DBB1 (DNA damage-binding protein 1), Oryza sativa

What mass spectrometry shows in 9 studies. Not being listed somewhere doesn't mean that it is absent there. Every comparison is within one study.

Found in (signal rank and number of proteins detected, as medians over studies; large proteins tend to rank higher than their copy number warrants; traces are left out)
* leaf; rank 930 of 6800 (6 studies, 800 to 3400)
* leaf (Oryza sativa with Magnaporthe oryzae); rank 550 of 2300 (1 study)
* seed; rank 1200 of 6000 (1 study)
* seedling; rank 1000 of 4200 (1 study)
* shoot (Oryza sativa with Rhizoctonia solani); rank 1300 of 4300 (1 study)
* shoot; rank 1300 of 4300 (1 study)
* cultured cells; rank 930 of 1900 (1 study)